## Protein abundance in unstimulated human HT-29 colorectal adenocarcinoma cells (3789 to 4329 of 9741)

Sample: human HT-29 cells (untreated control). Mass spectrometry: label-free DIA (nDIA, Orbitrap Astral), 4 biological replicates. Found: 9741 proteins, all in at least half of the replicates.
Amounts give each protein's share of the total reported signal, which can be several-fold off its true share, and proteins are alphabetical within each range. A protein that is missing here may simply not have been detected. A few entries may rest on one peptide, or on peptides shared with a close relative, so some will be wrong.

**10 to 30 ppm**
ABCA3 (Phospholipid-transporting ATPase ABCA3); ABCB7 (Iron-sulfur clusters transporter ABCB7, mitochondrial); ABT1 (Activator of basal transcription 1); ACADS (Short-chain specific acyl-CoA dehydrogenase, mitochondrial); ACOT9 (Acyl-coenzyme A thioesterase 9, mitochondrial); ACSS2 (Acetyl-coenzyme A synthetase, cytoplasmic); ACTR1B (Beta-centractin); AFG2B (ATPase family gene 2 protein homolog B); AGGF1 (Angiogenic factor with G patch and FHA domains 1); AGPAT2 (1-acyl-sn-glycerol-3-phosphate acyltransferase beta); AKAP9 (A-kinase anchor protein 9); AKT1S1 (Proline-rich AKT1 substrate 1); AKT2 (RAC-beta serine/threonine-protein kinase); ALCAM (CD166 antigen); ALDH1L1 (Cytosolic 10-formyltetrahydrofolate dehydrogenase); ALPK3 (Alpha-protein kinase 3); AMDHD2 (N-acetylglucosamine-6-phosphate deacetylase); ANAPC1 (Anaphase-promoting complex subunit 1); ANAPC4 (Anaphase-promoting complex subunit 4); ANKLE2 (Ankyrin repeat and LEM domain-containing protein 2); ANKMY2 (Ankyrin repeat and MYND domain-containing protein 2); ANKRD22 (Ankyrin repeat domain-containing protein 22); ANKRD28 (Serine/threonine-protein phosphatase 6 regulatory ankyrin repeat subunit A); ANLN (Anillin); AP1S2 (AP-1 complex subunit sigma-2); ARB2A (Cotranscriptional regulator ARB2A).
ARHGAP5 (Rho GTPase-activating protein 5); ARHGEF12 (Rho guanine nucleotide exchange factor 12); ARHGEF40 (Rho guanine nucleotide exchange factor 40); ARHGEF5 (Rho guanine nucleotide exchange factor 5); ARID1B (AT-rich interactive domain-containing protein 1B); ARID2 (AT-rich interactive domain-containing protein 2); ARIH1 (E3 ubiquitin-protein ligase ARIH1); ARVCF (Splicing regulator ARVCF); ASAP1 (Arf-GAP with SH3 domain, ANK repeat and PH domain-containing protein 1); ASCC1 (Activating signal cointegrator 1 complex subunit 1); ASMTL (Probable bifunctional dTTP/UTP pyrophosphatase/methyltransferase protein); ATAD2B (ATPase family AAA domain-containing protein 2B); ATF7IP (Activating transcription factor 7-interacting protein 1); ATP5F1E/ATP5F1EP2 (ATP synthase F(1) complex subunit epsilon, mitochondrial); ATRX (Transcriptional regulator ATRX); ATXN2 (Ataxin-2); AUP1 (Lipid droplet-regulating VLDL assembly factor AUP1); BAD (Bcl2-associated agonist of cell death); BCAR1 (Breast cancer anti-estrogen resistance protein 1); BCAS1 (Breast carcinoma-amplified sequence 1); BLOC1S2 (Biogenesis of lysosome-related organelles complex 1 subunit 2); BLOC1S3 (Biogenesis of lysosome-related organelles complex 1 subunit 3); BRCC3 (Lys-63-specific deubiquitinase BRCC36); BRD3 (Bromodomain-containing protein 3); C1D (Nuclear nucleic acid-binding protein C1D); C2CD5 (C2 domain-containing protein 5).
CA9 (Carbonic anhydrase 9); CAB39L (Calcium-binding protein 39-like); CALML4 (Calmodulin-like protein 4); CAMSAP3 (Calmodulin-regulated spectrin-associated protein 3); CARNMT1 (Carnosine N-methyltransferase); CASTOR1 (Cytosolic arginine sensor for mTORC1 subunit 1); CAVIN1 (Caveolae-associated protein 1); CBLL1 (E3 ubiquitin-protein ligase Hakai); CC2D1B (Coiled-coil and C2 domain-containing protein 1B); CCZ1B/CCZ1 (Vacuolar fusion protein CCZ1 homolog B); CDC123 (Translation initiation factor eIF2 assembly protein); CDC16 (Cell division cycle protein 16 homolog); CDC27 (Cell division cycle protein 27 homolog); CDC42BPA (Serine/threonine-protein kinase MRCK alpha); CDC42EP5 (Cdc42 effector protein 5); CDCP1 (CUB domain-containing protein 1); CDH3 (Cadherin-3); CDK4 (Cyclin-dependent kinase 4); CDK7 (Cyclin-dependent kinase 7); CDYL (Chromodomain Y-like protein); CENPC (Centromere protein C); CENPS (Centromere protein S); CENPV (Centromere protein V); CEP170 (Centrosomal protein of 170 kDa); CEPT1 (Choline/ethanolaminephosphotransferase 1); CETN2 (Centrin-2).
CGGBP1 (CGG triplet repeat-binding protein 1); CHD8 (Chromodomain-helicase-DNA-binding protein 8); CHEK1 (Serine/threonine-protein kinase Chk1); CHMP7 (Charged multivesicular body protein 7); CHTF8 (Chromosome transmission fidelity protein 8 homolog); CIC (Protein capicua homolog); CIP2A (Protein CIP2A); CIT (Citron Rho-interacting kinase); CLCC1 (Chloride channel CLIC-like protein 1); CLN6 (Ceroid-lipofuscinosis neuronal protein 6); CMC1 (COX assembly mitochondrial protein homolog); CMTM4 (CKLF-like MARVEL transmembrane domain-containing protein 4); CNBP (CCHC-type zinc finger nucleic acid binding protein); CNOT7 (CCR4-NOT transcription complex subunit 7); COG8 (Conserved oligomeric Golgi complex subunit 8); COMMD10 (COMM domain-containing protein 10); COQ6 (Ubiquinone biosynthesis monooxygenase COQ6, mitochondrial); COQ9 (Ubiquinone biosynthesis protein COQ9, mitochondrial); CORO2A (Coronin-2A); CORO7 (Coronin-7); COX15 (Heme A synthase COX15); COX20 (Cytochrome c oxidase assembly protein COX20, mitochondrial); CPVL (Probable serine carboxypeptidase CPVL); CRNKL1 (Crooked neck-like protein 1); CSPG4 (Chondroitin sulfate proteoglycan 4); CTCF (Transcriptional repressor CTCF).
CTDSPL2 (CTD small phosphatase-like protein 2); CTU1 (Cytoplasmic tRNA 2-thiolation protein 1); CYP2S1 (Cytochrome P450 2S1); DCAF1 (DDB1- and CUL4-associated factor 1); DCAF11 (DDB1- and CUL4-associated factor 11); DCUN1D4 (DCN1-like protein 4); DDX24 (ATP-dependent RNA helicase DDX24); DDX28 (Probable ATP-dependent RNA helicase DDX28); DERL2 (Derlin-2); DES (Desmin); DGCR8 (Microprocessor complex subunit DGCR8); DHRS3 (Short-chain dehydrogenase/reductase 3); DHRS7B (Dehydrogenase/reductase SDR family member 7B); DHX37 (Probable ATP-dependent RNA helicase DHX37); DIS3L2 (DIS3-like exonuclease 2); DMAC2L (ATP synthase subunit s, mitochondrial); DNAH5 (Dynein axonemal heavy chain 5); DNAH7 (Dynein axonemal heavy chain 7); DNAJC19 (Mitochondrial import inner membrane translocase subunit TIM14); DNAJC21 (DnaJ homolog subfamily C member 21); DOCK5 (Dedicator of cytokinesis protein 5); DPAGT1 (UDP-N-acetylglucosamine--dolichyl-phosphate N-acetylglucosaminephosphotransferase); DSC2 (Desmocollin-2); DSC3 (Desmocollin-3); DVL1 (Segment polarity protein dishevelled homolog DVL-1); EGLN1 (Egl nine homolog 1).
EHD2 (EH domain-containing protein 2); EIF1 (Eukaryotic translation initiation factor 1); EMC10 (ER membrane protein complex subunit 10); EMC4 (ER membrane protein complex subunit 4); EMC6 (ER membrane protein complex subunit 6); EPN2 (Epsin-2); ERCC2 (General transcription and DNA repair factor IIH helicase subunit XPD); ERCC3 (General transcription and DNA repair factor IIH helicase/translocase subunit XPB); ERGIC2 (Endoplasmic reticulum-Golgi intermediate compartment protein 2); ERI1 (3'-5' exoribonuclease 1); ERI3 (ERI1 exoribonuclease 3); ERLEC1 (Endoplasmic reticulum lectin 1); ESF1 (ESF1 homolog); EXOC5 (Exocyst complex component 5); EXOSC1 (Exosome complex component CSL4); EXOSC6 (Exosome complex component MTR3); FAM210A (Protein FAM210A); FASTKD2 (FAST kinase domain-containing protein 2, mitochondrial); FBXO7 (F-box only protein 7); FCF1 (rRNA-processing protein FCF1 homolog); FCGRT (IgG receptor FcRn large subunit p51); FIBP (Acidic fibroblast growth factor intracellular-binding protein); FITM2 (Acyl-coenzyme A diphosphatase FITM2); FKBP5 (Peptidyl-prolyl cis-trans isomerase FKBP5); FLYWCH2 (FLYWCH family member 2); FMC1 (Protein FMC1 homolog).
FN3K (Fructosamine-3-kinase); FNDC3A (Fibronectin type-III domain-containing protein 3A); FOCAD (Focadhesin); FRYL (Protein furry homolog-like); FTO (Alpha-ketoglutarate-dependent dioxygenase FTO); FYTTD1 (UAP56-interacting factor); G6PC3 (Glucose-6-phosphatase 3); GAA (Lysosomal alpha-glucosidase); GALK2 (N-acetylgalactosamine kinase); GALNT1 (Polypeptide N-acetylgalactosaminyltransferase 1); GBE1 (1,4-alpha-glucan-branching enzyme); GBP2 (Guanylate-binding protein 2); GCNT3 (Beta-1,3-galactosyl-O-glycosyl-glycoprotein beta-1,6-N-acetylglucosaminyltransferase 3); GDAP2 (Ganglioside-induced differentiation-associated protein 2); GGA1 (ADP-ribosylation factor-binding protein GGA1); GGCX (Vitamin K-dependent gamma-carboxylase); GIPC2 (PDZ domain-containing protein GIPC2); GLA (Alpha-galactosidase A); GLE1 (mRNA export factor GLE1); GLT8D1 (Glycosyltransferase 8 domain-containing protein 1); GNL3L (Guanine nucleotide-binding protein-like 3-like protein); GNPAT (Dihydroxyacetone phosphate acyltransferase); GOLGA3 (Golgin subfamily A member 3); GOLGA4 (Golgin subfamily A member 4); GOLGA5 (Golgin subfamily A member 5); GON7 (EKC/KEOPS complex subunit GON7).
GOPC (Golgi-associated PDZ and coiled-coil motif-containing protein); GPAT4 (Glycerol-3-phosphate acyltransferase 4); GPATCH4 (G patch domain-containing protein 4); GPATCH8 (G patch domain-containing protein 8); GPHN (Gephyrin); GPR179 (Probable G-protein coupled receptor 179); GRHL2 (Grainyhead-like protein 2 homolog); GTF2E1 (General transcription factor IIE subunit 1); GTF2H4 (General transcription factor IIH subunit 4); GTF2IRD2B (General transcription factor II-I repeat domain-containing protein 2B); GTPBP6 (Putative GTP-binding protein 6); H6PD (GDH/6PGL endoplasmic bifunctional protein); HAUS4 (HAUS augmin-like complex subunit 4); HECTD1 (E3 ubiquitin-protein ligase HECTD1); HECTD3 (E3 ubiquitin-protein ligase HECTD3); HERC1 (Probable E3 ubiquitin-protein ligase HERC1); HID1 (Protein HID1); HIF1AN (Hypoxia-inducible factor 1-alpha inhibitor); HKDC1 (Hexokinase HKDC1); HLA-H (Putative HLA class I histocompatibility antigen, alpha chain H); HMGA2 (High mobility group protein HMGI-C); HMGN5 (High mobility group nucleosome-binding domain-containing protein 5); HOOK1 (Protein Hook homolog 1); HOXC11 (Homeobox protein Hox-C11); HS2ST1 (Heparan sulfate 2-O-sulfotransferase 1); IAH1 (Isoamyl acetate-hydrolyzing esterase 1 homolog).
ICMT (Protein-S-isoprenylcysteine O-methyltransferase); IFIH1 (Interferon-induced helicase C domain-containing protein 1); IGFBP4 (Insulin-like growth factor-binding protein 4); INPP1 (Inositol polyphosphate 1-phosphatase); INPP4B (Inositol polyphosphate 4-phosphatase type II); INPP5D (Phosphatidylinositol 3,4,5-trisphosphate 5-phosphatase 1); INPPL1 (Phosphatidylinositol 3,4,5-trisphosphate 5-phosphatase 2); INTS1 (Integrator complex subunit 1); INTS5 (Integrator complex subunit 5); INTS9 (Integrator complex subunit 9); IRF2BPL (Probable E3 ubiquitin-protein ligase IRF2BPL); IRF6 (Interferon regulatory factor 6); IRS1 (Insulin receptor substrate 1); ITGAE (Integrin alpha-E); ITPR2 (Inositol 1,4,5-trisphosphate-gated calcium channel ITPR2); IVNS1ABP (Influenza virus NS1A-binding protein); JAGN1 (Protein jagunal homolog 1); JMJD6 (Bifunctional arginine demethylase and lysyl-hydroxylase JMJD6); KDELR2 (ER lumen protein-retaining receptor 2); KDSR (3-ketodihydrosphingosine reductase); KEAP1 (Kelch-like ECH-associated protein 1); KIAA2013 (Uncharacterized protein KIAA2013); KIF13A (Kinesin-like protein KIF13A); KIF21A (Kinesin-like protein KIF21A); KIN (DNA/RNA-binding protein KIN17); KLHL38 (Kelch-like protein 38).
KNSTRN (Small kinetochore-associated protein); LENG8 (Leukocyte receptor cluster member 8); LGALS8 (Galectin-8); LGMN (Legumain); LIPA (Lysosomal acid lipase/cholesteryl ester hydrolase); LLPH (Protein LLP homolog); LPCAT4 (Lysophospholipid acyltransferase LPCAT4); LRP1 (Prolow-density lipoprotein receptor-related protein 1); LRRC1 (Leucine-rich repeat-containing protein 1); LSM1 (U6 snRNA-associated Sm-like protein LSm1); LUZP1 (Leucine zipper protein 1); MAD1L1 (Mitotic spindle assembly checkpoint protein MAD1); MAN1B1 (Endoplasmic reticulum mannosyl-oligosaccharide 1,2-alpha-mannosidase); MAOB (Amine oxidase [flavin-containing] B); MAP1LC3B2/MAP1LC3B (Microtubule-associated protein 1 light chain 3 beta 2); MAP2K6 (Dual specificity mitogen-activated protein kinase kinase 6); MAPKAPK2 (MAP kinase-activated protein kinase 2); MARCHF5 (E3 ubiquitin-protein ligase MARCHF5); MARS2 (Methionine--tRNA ligase, mitochondrial); MBD2 (Methyl-CpG-binding domain protein 2); MBD3 (Methyl-CpG-binding domain protein 3); MCAM (Cell surface glycoprotein MUC18); MCAT (Malonyl-CoA-acyl carrier protein transacylase, mitochondrial); MCMBP (Mini-chromosome maintenance complex-binding protein); MED12 (Mediator of RNA polymerase II transcription subunit 12); MED15 (Mediator of RNA polymerase II transcription subunit 15).
MED24 (Mediator of RNA polymerase II transcription subunit 24); MED30 (Mediator of RNA polymerase II transcription subunit 30); METTL1 (tRNA (guanine-N(7)-)-methyltransferase); MFAP1 (Microfibrillar-associated protein 1); MGAT2 (Alpha-1,6-mannosyl-glycoprotein 2-beta-N-acetylglucosaminyltransferase); MGST2 (Microsomal glutathione S-transferase 2); Mgu (Uroporphyrinogen-III synthase); MIA (Melanoma-derived growth regulatory protein); MICAL1 ([F-actin]-monooxygenase MICAL1); MICAL2 ([F-actin]-monooxygenase MICAL2); MIER1 (Mesoderm induction early response protein 1); MLH1 (DNA mismatch repair protein Mlh1); MMP14 (Matrix metalloproteinase-14); MNAT1 (CDK-activating kinase assembly factor MAT1); MOB4 (MOB-like protein phocein); MOCS2 (Molybdopterin synthase catalytic subunit); MORF4L1 (Mortality factor 4-like protein 1); MPDZ (Multiple PDZ domain protein); MPG (DNA-3-methyladenine glycosylase); MRGBP (MRG/MORF4L-binding protein); MRI1 (Methylthioribose-1-phosphate isomerase); MRPL48 (Large ribosomal subunit protein mL48); MRPL54 (Large ribosomal subunit protein mL54); MRPS18B (Small ribosomal subunit protein mS40); MT-ND1 (NADH-ubiquinone oxidoreductase chain 1); MT-ND5 (NADH-ubiquinone oxidoreductase chain 5).
MTHFSD (Methenyltetrahydrofolate synthase domain-containing protein); MTX1 (Metaxin-1); MVB12A (Multivesicular body subunit 12A); MYCBP2 (E3 ubiquitin-protein ligase MYCBP2); MYO5A (Unconventional myosin-Va); MYO5C (Unconventional myosin-Vc); MZT2B (Mitotic-spindle organizing protein 2B); NAA20 (N-alpha-acetyltransferase 20); NAT14 (Probable N-acetyltransferase 14); NBPF10 (NBPF family member NBPF10); NCBP3 (Nuclear cap-binding protein subunit 3); NCKIPSD (NCK-interacting protein with SH3 domain); NCOR2 (Nuclear receptor corepressor 2); NFYB (Nuclear transcription factor Y subunit beta); NFYC (Nuclear transcription factor Y subunit gamma); NHERF2 (Na(+)/H(+) exchange regulatory cofactor NHE-RF2); NIPBL (Nipped-B-like protein); NKIRAS2 (NF-kappa-B inhibitor-interacting Ras-like protein 2); NME2P1 (Putative nucleoside diphosphate kinase); NOL4L (Nucleolar protein 4-like); NSMCE3 (Non-structural maintenance of chromosomes element 3 homolog); NT5DC3 (5'-nucleotidase domain-containing protein 3); NUBP1 (Cytosolic Fe-S cluster assembly factor NUBP1); NUDCD3 (NudC domain-containing protein 3); NUDT16L1 (Tudor-interacting repair regulator protein); NUSAP1 (Nucleolar and spindle-associated protein 1).
OAS1 (2'-5'-oligoadenylate synthase 1); OAS2 (2'-5'-oligoadenylate synthase 2); OCLN (Occludin); OGFOD3 (2-oxoglutarate and iron-dependent oxygenase domain-containing protein 3); ORC3 (Origin recognition complex subunit 3); ORC5 (Origin recognition complex subunit 5); OSBP2 (Oxysterol-binding protein 2); OSBPL11 (Oxysterol-binding protein-related protein 11); OSBPL3 (Oxysterol-binding protein-related protein 3); OTULIN (Ubiquitin thioesterase otulin); P4HA2 (Prolyl 4-hydroxylase subunit alpha-2); PACS1 (Phosphofurin acidic cluster sorting protein 1); PADI3 (Protein-arginine deiminase type-3); PALLD (Palladin); PARG (Poly(ADP-ribose) glycohydrolase); PATL1 (Protein PAT1 homolog 1); PCF11 (Pre-mRNA cleavage complex 2 protein Pcf11); PCMTD1 (Protein-L-isoaspartate O-methyltransferase domain-containing protein 1); PDPK2P (Putative 3-phosphoinositide-dependent protein kinase 2); PDZD8 (PDZ domain-containing protein 8); PEA15 (Astrocytic phosphoprotein PEA-15); PEX1 (Peroxisomal ATPase PEX1); PHC2 (Polyhomeotic-like protein 2); PHF23 (PHD finger protein 23); PHF8 (Histone lysine demethylase PHF8); PHKB (Phosphorylase b kinase regulatory subunit beta).
PI4K2A (Phosphatidylinositol 4-kinase type 2-alpha); PICK1 (PRKCA-binding protein); PIK3R1 (Phosphatidylinositol 3-kinase regulatory subunit alpha); PKMYT1 (Membrane-associated tyrosine- and threonine-specific cdc2-inhibitory kinase); PKP4 (Plakophilin-4); PLXNA1 (Plexin-A1); POFUT2 (GDP-fucose protein O-fucosyltransferase 2); POGLUT3 (Protein O-glucosyltransferase 3); POLR1F (DNA-directed RNA polymerase I subunit RPA43); POLR3A (DNA-directed RNA polymerase III subunit RPC1); POLR3C (DNA-directed RNA polymerase III subunit RPC3); POLR3E (DNA-directed RNA polymerase III subunit RPC5); POP4 (Ribonuclease P protein subunit p29); POP7 (Ribonuclease P protein subunit p20); PPAN (Suppressor of SWI4 1 homolog); PPIP5K2 (Inositol hexakisphosphate and diphosphoinositol-pentakisphosphate kinase 2); PPP1R18 (Phostensin); PPP1R3D (Protein phosphatase 1 regulatory subunit 3D); PPP1R9A (Neurabin-1); PPP2R1B (Serine/threonine-protein phosphatase 2A 65 kDa regulatory subunit A beta isoform); PPP2R2D (Serine/threonine-protein phosphatase 2A 55 kDa regulatory subunit B delta isoform); PPP6R1 (Serine/threonine-protein phosphatase 6 regulatory subunit 1); PRC1 (Protein regulator of cytokinesis 1); PRKAB1 (5'-AMP-activated protein kinase subunit beta-1); PRKAG2 (5'-AMP-activated protein kinase subunit gamma-2); PRKCA (Protein kinase C alpha type).
PROM1 (Prominin-1); PSME4 (Proteasome activator complex subunit 4); PTCD1 (Pentatricopeptide repeat-containing protein 1, mitochondrial); PTDSS2 (Phosphatidylserine synthase 2); PTPN9 (Tyrosine-protein phosphatase non-receptor type 9); PTPRD (Receptor-type tyrosine-protein phosphatase delta); PTPRJ (Receptor-type tyrosine-protein phosphatase eta); PTPRK (Receptor-type tyrosine-protein phosphatase kappa); PUDP (Pseudouridine-5'-phosphatase); PUM2 (Pumilio homolog 2); PWP1 (Periodic tryptophan protein 1 homolog); PXMP4 (Peroxisomal membrane protein 4); QPCTL (Glutaminyl-peptide cyclotransferase-like protein); QRICH1 (Transcriptional regulator QRICH1); QSOX1 (Sulfhydryl oxidase 1); RAB43 (Ras-related protein Rab-43); RABGEF1 (Rab5 GDP/GTP exchange factor); RAI1 (Retinoic acid-induced protein 1); RALGAPB (Ral GTPase-activating protein subunit beta); RAMACL (RNA guanine-N7 methyltransferase-activating subunit-like protein); RBBP6 (E3 ubiquitin-protein ligase RBBP6); RBBP9 (Serine hydrolase RBBP9); RBM19 (Probable RNA-binding protein 19); RBM5 (RNA-binding protein 5); RBMS2 (RNA-binding motif, single-stranded-interacting protein 2); RBMXL1 (RNA binding motif protein, X-linked-like-1).
RBPJ (Recombining binding protein suppressor of hairless); RCOR3 (REST corepressor 3); RETREG3 (Reticulophagy regulator 3); RILP (Rab-interacting lysosomal protein); RNASEH2C (Ribonuclease H2 subunit C); RNF126 (E3 ubiquitin-protein ligase RNF126); RNF185 (E3 ubiquitin-protein ligase RNF185); RNF214 (RING finger protein 214); RPP25 (Ribonuclease P protein subunit p25); RPP38 (Ribonuclease P protein subunit p38); RRP8 (Ribosomal RNA-processing protein 8); RWDD4 (RWD domain-containing protein 4); SAP130 (Histone deacetylase complex subunit SAP130); SCAF11 (Protein SCAF11); SCAF8 (SR-related and CTD-associated factor 8); SCAMP4 (Secretory carrier-associated membrane protein 4); SCOC (Short coiled-coil protein); SDC4 (Syndecan-4); SEL1L (Protein sel-1 homolog 1); SETD3 (Actin-histidine N-methyltransferase); SFSWAP (Splicing factor, suppressor of white-apricot homolog); SHOC2 (Leucine-rich repeat protein SHOC-2); SHROOM2 (Protein Shroom2); SLAIN2 (SLAIN motif-containing protein 2); SLC25A19 (Mitochondrial thiamine pyrophosphate carrier); SLC25A31 (ADP/ATP translocase 4).
SLC27A2 (Long-chain fatty acid transport protein 2); SLC38A1 (Sodium-coupled neutral amino acid symporter 1); SLC38A2 (Sodium-coupled neutral amino acid symporter 2); SLC39A10 (Zinc transporter ZIP10); SLFN5 (Schlafen family member 5); SMAP1 (Stromal membrane-associated protein 1); SMARCA2 (SWI/SNF-related matrix-associated actin-dependent regulator of chromatin subfamily A member 2); SMG1 (Serine/threonine-protein kinase SMG1); SMN1 (Survival motor neuron protein); SNUPN (Snurportin-1); SOWAHC (Ankyrin repeat domain-containing protein SOWAHC); SPAST (Spastin); SPC24 (Kinetochore protein Spc24); SPPL2A (Signal peptide peptidase-like 2A); SREK1 (Splicing regulatory glutamine/lysine-rich protein 1); SRXN1 (Sulfiredoxin-1); STAM2 (Signal transducing adapter molecule 2); STAT2 (Signal transducer and activator of transcription 2); STAT4 (Signal transducer and activator of transcription 4); STK3 (Serine/threonine-protein kinase 3); STK38L (Serine/threonine-protein kinase 38-like); STRIP1 (Striatin-interacting protein 1); STRN4 (Striatin-4); STX10 (Syntaxin-10); STX8 (Syntaxin-8); SUGP2 (SURP and G-patch domain-containing protein 2).
SURF1 (Surfeit locus protein 1); SURF2 (Surfeit locus protein 2); SUZ12 (Polycomb protein SUZ12); SYK (Tyrosine-protein kinase SYK); SYNJ2 (Synaptojanin-2); SYNJ2BP (Synaptojanin-2-binding protein); SYNRG (Synergin gamma); SZRD1 (SUZ RNA-binding domain-containing); TAB1 (TGF-beta-activated kinase 1 and MAP3K7-binding protein 1); TACC1 (Transforming acidic coiled-coil-containing protein 1); TAF2 (Transcription initiation factor TFIID subunit 2); TAOK3 (Serine/threonine-protein kinase TAO3); TBC1D17 (TBC1 domain family member 17); TBCC (Tubulin-specific chaperone C); TCIRG1 (V-type proton ATPase 116 kDa subunit a 3); TELO2 (Telomere length regulation protein TEL2 homolog); TFDP1 (Transcription factor Dp-1); TGS1 (Trimethylguanosine synthase); THAP11 (THAP domain-containing protein 11); THUMPD3 (tRNA (guanine(6)-N(2))-methyltransferase THUMP3); TIMM23 (Mitochondrial import inner membrane translocase subunit Tim23); TIMM9 (Mitochondrial import inner membrane translocase subunit Tim9); TJP3 (Tight junction protein ZO-3); TLE3 (Transducin-like enhancer protein 3); TMEM11 (Transmembrane protein 11, mitochondrial); TMEM201 (Transmembrane protein 201).
TMEM209 (Transmembrane protein 209); TMEM223 (Transmembrane protein 223); TMEM230 (Transmembrane protein 230); TMEM9 (Proton-transporting V-type ATPase complex assembly regulator TMEM9); TMLHE (Trimethyllysine dioxygenase, mitochondrial); TMTC3 (Protein O-mannosyl-transferase TMTC3); TMX4 (Thioredoxin-related transmembrane protein 4); TNS4 (Tensin-4); TONSL (Tonsoku-like protein); TOR1B (Torsin-1B); TOR4A (Torsin-4A); TOX4 (TOX high mobility group box family member 4); TPRKB (EKC/KEOPS complex subunit TPRKB); TRADD (Tumor necrosis factor receptor type 1-associated DEATH domain protein); TRIM26 (Tripartite motif-containing protein 26); TRIM56 (E3 ubiquitin-protein ligase TRIM56); TRMT1 (tRNA (guanine(26)-N(2))-dimethyltransferase); TRPC5 (Short transient receptor potential channel 5); TSPAN14 (Tetraspanin-14); TSSC4 (U5 small nuclear ribonucleoprotein TSSC4); TTC27 (Tetratricopeptide repeat protein 27); TTC38 (Tetratricopeptide repeat protein 38); TTC4 (Tetratricopeptide repeat protein 4); TTI2 (TELO2-interacting protein 2); TXNDC9 (Thioredoxin domain-containing protein 9); UBAC2 (Ubiquitin-associated domain-containing protein 2).
UBB/UBC (Polyubiquitin-B); UBE2A (Ubiquitin-conjugating enzyme E2 A); UBE2E2 (Ubiquitin-conjugating enzyme E2 E2); UBE2S (Ubiquitin-conjugating enzyme E2 S); UBL3 (Ubiquitin-like protein 3); UPF3B (Regulator of nonsense transcripts 3B); UQCC2 (Ubiquinol-cytochrome c reductase complex assembly factor 2); UQCC3 (Ubiquinol-cytochrome-c reductase complex assembly factor 3); URB1 (Nucleolar pre-ribosomal-associated protein 1); URI1 (Unconventional prefoldin RPB5 interactor 1); URM1 (Ubiquitin-related modifier 1); USE1 (Vesicle transport protein USE1); USP19 (Ubiquitin carboxyl-terminal hydrolase 19); USP3 (Ubiquitin carboxyl-terminal hydrolase 3); VEZF1 (Vascular endothelial zinc finger 1); VMP1 (Vacuole membrane protein 1); VPS11 (Vacuolar protein sorting-associated protein 11 homolog); VPS33B (Vacuolar protein sorting-associated protein 33B); VTI1A (Vesicle transport through interaction with t-SNAREs homolog 1A); WASHC2A (WASH complex subunit 2A); WASHC3 (WASH complex subunit 3); WDFY1 (WD repeat and FYVE domain-containing protein 1); WDHD1 (WD repeat and HMG-box DNA-binding protein 1); WDR4 (tRNA (guanine-N(7)-)-methyltransferase non-catalytic subunit WDR4); WDR48 (WD repeat-containing protein 48); XPO6 (Exportin-6).
XRN1 (5'-3' exoribonuclease 1); YIPF3 (Protein YIPF3); YIPF5 (Protein YIPF5); YIPF6 (Protein YIPF6); YRDC (Threonylcarbamoyl-AMP synthase); YTHDC2 (3'-5' RNA helicase YTHDC2); ZC3H12D (Probable ribonuclease ZC3H12D); ZC3H7A (Zinc finger CCCH domain-containing protein 7A); ZC3H7B (Zinc finger CCCH domain-containing protein 7B); ZC3HC1 (Zinc finger C3HC-type protein 1); ZDHHC5 (Palmitoyltransferase ZDHHC5); ZNF140 (Zinc finger protein 140); ZNF579 (Zinc finger protein 579); ZNF592 (Zinc finger protein 592); ZNF598 (E3 ubiquitin-protein ligase ZNF598); ZNF609 (Zinc finger protein 609); ZNF675 (Zinc finger protein 675); ZNF687 (Zinc finger protein 687); ZNF787 (Zinc finger protein 787); ZNG1A (Zinc-regulated GTPase metalloprotein activator 1A); ZPR1 (Zinc finger protein ZPR1).